== Nars2 (Asparaginyl-tRNA synthetase), Mus musculus ==

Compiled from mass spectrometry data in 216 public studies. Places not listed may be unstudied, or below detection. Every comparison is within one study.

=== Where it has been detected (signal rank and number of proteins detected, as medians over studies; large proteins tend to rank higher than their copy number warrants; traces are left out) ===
  Pfa1 cells — no. 1100 of 4100 (1 study)
  quadriceps muscle — no. 1300 of 4000 (1 study)
  cardiomyocytes — no. 1800 of 5800 (2 studies, 1100 to 2400)
  hepatocytes — no. 2200 of 7100 (2 studies, 1400 to 3000)
  colon epithelium (Mus musculus with Citrobacter rodentium) — no. 2100 of 6300 (1 study)
  NSC-34 cells — no. 2300 of 6300 (1 study)
  MIN6 cells — no. 2600 of 8300 (1 study)
  mini-oocytes — no. 2300 of 6000 (1 study)
  heart left ventricle — no. 2000 of 4600 (4 studies, 690 to 2500)
  T-cell blasts — no. 1900 of 4100 (1 study)
  colon (Mus musculus with Citrobacter rodentium) — no. 2100 of 4700 (1 study)
  heart — no. 2100 of 4600 (14 studies, middle half 1900 to 2700)
  colon epithelial cells — no. 2600 of 7300 (2 studies, 1900 to 3400)
  Hepa 1-6 cells — no. 2700 of 7800 (1 study)
  pancreatic islets — no. 2900 of 8400 (3 studies, 2500 to 3200)
  mixed forebrain culture — no. 2000 of 3300 (1 study)
  subcutaneous white adipose tissue — no. 2900 of 6900 (2 studies, 580 to 5100)
  podocytes — no. 2000 of 3500 (1 study)
  IMG microglial cells — no. 3000 of 7700 (2 studies, 2000 to 4000)
  BV-2 cells — no. 2900 of 7100 (2 studies, 2700 to 3100)
  nucleus accumbens — no. 2500 of 5400 (1 study)
  N9 microglia — no. 2800 of 6300 (1 study)
  right ventricle — no. 2500 of 4900 (3 studies, 2300 to 2700)
  glomeruli — no. 3500 of 9700 (1 study)
  spinal cord stem cell cultures — no. 2500 of 4900 (1 study)
  left ventricle — no. 2500 of 4900 (4 studies, 2200 to 2900)
  BMA3.1A7 cells — no. 2700 of 5500 (1 study)
  ML-1 cells — no. 3000 of 7000 (1 study)
  liver — no. 2800 of 5700 (45 studies, middle half 2300 to 3300)
  brown adipose tissue — no. 2700 of 5300 (6 studies, 1500 to 3300)
  stomach — no. 3400 of 8000 (2 studies, 2100 to 4700)
  hippocampal neurons — no. 3400 of 8000 (1 study)
  kidney — no. 2900 of 5800 (16 studies, middle half 2400 to 3000)
  CD4+ T cells — no. 3200 of 7100 (5 studies, 2900 to 4900)
  primary neurons — no. 3700 of 9200 (1 study)
  kidney tubules — no. 3000 of 6100 (2 studies, 2900 to 3200)
  embryonic fibroblasts — no. 3500 of 7600 (4 studies, 1700 to 5400)
  immortalized bone marrow-derived macrophages — no. 3000 of 5700 (2 studies, 2600 to 3500)
  left atrium — no. 2900 of 5300 (2 studies, 2500 to 3400)
  C2C12 cells — no. 3200 of 6100 (2 studies, 1500 to 4900)
  striatum — no. 3500 of 7200 (4 studies, 3000 to 4900)
  right atrium — no. 3100 of 5500 (2 studies, 2800 to 3400)
  intestinal epithelial cells — no. 3600 of 7300 (1 study)
  hippocampus — no. 3400 of 6600 (11 studies, middle half 3300 to 4100)
  skeletal muscle — no. 3700 of 7500 (2 studies, 2200 to 5200)
  RAW264.7 cells — no. 3200 of 5500 (2 studies, 2600 to 3700)
  hypothalamus — no. 3400 of 6300 (3 studies, 1700 to 4700)
  J774A.1 cells — no. 3300 of 5900 (1 study)
  adipose tissue — no. 3500 of 6500 (1 study)
  bone marrow inflammatory monocytes — no. 3500 of 6700 (1 study)
  brain — no. 3700 of 7200 (14 studies, middle half 3100 to 4200)
  pancreas — no. 3800 of 7400 (2 studies, 3300 to 4200)
  spermatogonia — no. 3700 of 7300 (1 study)
  cerebral cortex — no. 3700 of 7000 (5 studies, 3100 to 4600)
  glomerulus — no. 2900 of 4200 (1 study)
  thalamus — no. 4200 of 8800 (1 study)
  retina — no. 3900 of 7300 (1 study)
  epididymal white adipose tissue — no. 3700 of 6700 (2 studies, 2900 to 4500)
  cerebellum — no. 3700 of 6600 (3 studies, 3300 to 4000)
  hepatoma cells — no. 4300 of 8600 (1 study)
  small intestine — no. 3800 of 6900 (1 study)
  kidney glomerulus — no. 4300 of 8800 (1 study)
  hematopoietic progenitor cells — no. 3800 of 6600 (1 study)
  CD8+ T cells — no. 4000 of 7000 (6 studies, 2600 to 5200)
  MH22a cells — no. 3800 of 6300 (1 study)
  Neuro-2a cells — no. 4000 of 7200 (2 studies, 3700 to 4400)
  small intestine epithelium — no. 3400 of 4900 (1 study)
  lymph node T cells — no. 4100 of 7000 (1 study)
  prefrontal cortex — no. 3500 of 5100 (1 study)
  Th2 cells — no. 4200 of 7200 (2 studies, 3500 to 4900)
  colon — no. 4700 of 8800 (3 studies, 2100 to 5200)
  astrocytes — no. 4100 of 6800 (2 studies)
  dorsal root ganglion — no. 4700 of 8800 (2 studies, 4700 to 4800)
  cortical neurons — no. 3900 of 6000 (1 study)
  embryonic stem cells — no. 4300 of 7200 (6 studies, 1800 to 4800)
  T cells — no. 4200 of 6800 (2 studies, 3400 to 5000)
  subcutaneous adipose tissue — no. 4800 of 8700 (1 study)
  cortical astrocytes — no. 4200 of 6500 (1 study)
  spleen — no. 4800 of 8400 (4 studies, 2600 to 5500)
  lung fibroblasts — no. 4400 of 7100 (1 study)
  forebrain — no. 4600 of 7600 (1 study)
  visceral adipose tissue — no. 5000 of 8700 (1 study)
  diaphragm — no. 4200 of 6100 (1 study)
  spermatocytes — no. 4600 of 7000 (1 study)
  pluripotent stem cells — no. 4600 of 7000 (1 study)
  blood progenitor cells — no. 5100 of 8300 (1 study)
  B cells — no. 4900 of 7200 (2 studies, 4700 to 5100)
  testis — no. 5200 of 7800 (4 studies, 3100 to 5800)
  somites — no. 5300 of 7800 (1 study)
  posterior presomitic mesoderm — no. 5300 of 7800 (1 study)
  thoracic aorta — no. 5400 of 7900 (1 study)
  spinal cord macrophages — no. 5800 of 8400 (1 study)

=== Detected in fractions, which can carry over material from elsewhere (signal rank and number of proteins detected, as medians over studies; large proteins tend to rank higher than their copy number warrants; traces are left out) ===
  heart, mitochondria — no. 690 of 3000 (1 study)
  hippocampus, synaptosomes — no. 1500 of 8100 (1 study)
  cerebral cortex, synaptosomes — no. 1500 of 8100 (1 study)
  T-cell blasts, exosomes — no. 1000 of 3500 (1 study)
  brown adipose tissue, mitochondria — no. 1200 of 4300 (1 study)
  bone marrow, membranes — no. 2400 of 8900 (1 study)

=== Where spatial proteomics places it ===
  mitochondrion — cortical neurons, liver

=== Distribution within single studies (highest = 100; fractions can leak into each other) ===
  right ventricle 100, left ventricle 54, left atrium 45, right atrium 43
  kidney 100
  BV-2 cells 100, cultured microglia 15, microglia 1
  liver 100, kidney 85, brain 55
  fractions of 4T1 cells: blebbisomes 100, motile vesicles 35, 2800 g pellet 29, large extracellular vesicles 12

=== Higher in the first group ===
  primary B cells from mouse lymph nodes; MYCi361 vs untreated, both activated: 1.6× (n=3)
  splenic CD23+ B cells from mice, purified and stimulated in vitro; TLR9 ligand added vs none, in wild-type B cells stimulated with anti-IgM and anti-CD40: 1.4× (n=4)
  splenic CD23+ B cells from mice, purified and stimulated in vitro; TLR9 ligand added vs none, in Rock1 knockout B cells stimulated with anti-IgM and anti-CD40: 1.4× (n=4)
  brain of C57BL/6J mice; 4 weeks vs 1 week of age: 1.7× (n=9)
  primary CD4+ T cells from mice transduced with an empty vector; CD3/CD28 activation for 48 h vs non-stimulated, empty vector: 1.6× (n=4)
  mouse embryonic fibroblasts and early iPSC colonies during reprogramming with Yamanaka factors; CYLD-deficient vs wild-type, day 3 of reprogramming: 1.6× (n=3)
  mouse embryonic fibroblasts and early iPSC colonies during reprogramming with Yamanaka factors; day 3 vs day 0 of reprogramming, CYLD-deficient: 1.6× (n=3)
  Percoll-purified mitochondria from hearts of mice; Tfam knockout vs control: 1.6× (n=2)
  Percoll-purified mitochondria from hearts of mice; Mterf4 knockout vs control: 1.9× (n=4)
  Percoll-purified mitochondria from hearts of mice; Lrpprc knockout vs control: 2× (n=3)
  Percoll-purified mitochondria from hearts of mice; Lrpprc knockout vs control at 7 weeks of age: 1.6× (n=4)
  liver tissue of adult male C57BL/6N mice on a high-fat diet; IMT vs vehicle, both on a high-fat diet: 1.8× (n=3)
  ultrapure mitochondria isolated from liver of adult male C57BL/6N mice on a chow diet; IMT vs vehicle, both on a chow diet: 1.7× (n=3)
  liver of mice; liver-specific Lonp1 knockout vs wild type: 2.1× (n=3)
  cytoplasmic fraction of livers from 3-month-old C57BL/6 mice; p62 T352A knock-in vs p62 wild type, both with hepatocyte Atg7 knockout: 3.6×
  sorted male germ cells from mouse testis; zygotene vs leptotene spermatocytes: 1.6× (n=3)
  subcutaneous white adipose tissue of male C57BL/6J mice; cold (5 °C) vs thermoneutral (30 °C), 3 weeks: 1.6× (n=5)

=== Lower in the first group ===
  B cells purified from lymph nodes of adult C57BL/6 mice; anti-CD40 (40 h) vs naive: 4× (n=3)
  B cells purified from lymph nodes of adult C57BL/6 mice; anti-IgM (40 h) vs naive: 3.1× (n=3)
  B cells purified from lymph nodes of adult C57BL/6 mice; anti-IgM + anti-CD40 (40 h) vs naive: 2.1× (n=3)
  in vitro activated cytotoxic T lymphocytes from mouse, maintained in IL-2; Usp30 knockout vs wild type, both restimulated with anti-CD3 for 4.5 h: 1.9× (n=4)
  mouse embryonic stem cell-derived gastruloids; 72 h vs 0 h: quantified only in 0 h (n=3)
  mouse embryonic stem cell-derived gastruloids; 96 h vs 0 h: quantified only in 0 h (n=3)
  liver of male C57BL/6 mice; CCl4 vs olive oil control: 1.5× (n=3)
  livers of adult female mice after 24 h fasting; hepatocyte Tsc1 knockout with RagA GTP vs wild type: 1.6× (n=4)
  liver of mice; advanced NASH (fibrotic) vs normal: 1.7× (n=8)
  cytoplasmic fraction of livers from 3-month-old C57BL/6 mice; hepatocyte-specific Atg7 knockout vs control: 2.8×
  cytoplasmic fraction of livers from 3-month-old C57BL/6 mice; hepatocyte Atg7 knockout with p62 S351A vs control: 1.7×
  right ventricle of mice; Pkp2 conditional knockout vs control: 1.3× (n=5)

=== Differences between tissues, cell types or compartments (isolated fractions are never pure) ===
  Mus musculus; kidney vs brain: 1.4× higher (n=2)
  Mus musculus; kidney vs brain: 1.5× higher (n=2)
  Mus musculus nuclear extract; kidney vs liver, ZT7: 1.5× lower (n=3)
  Mus musculus; liver vs brain: 1.5× higher (n=2)
  Mus musculus; liver vs brain: 1.8× higher (n=2)
  Mus musculus; lung vs kidney: quantified only in kidney (n=3)
  Mus musculus nuclear extract; lung vs liver, ZT7: 4.3× lower (n=3)
  Mus musculus; podocytes vs endothelial cells: 6.1× higher (n=5)
  heart tissue of mice; right atrium vs right ventricle: 2.1× lower (n=3)
  Mus musculus T-cell blasts; TIS vs parental cell lysate: quantified only in CD4 T cells (n=3)
  Mus musculus T-cell blasts; exosomes vs parental cell lysate: 4.7× higher (n=3)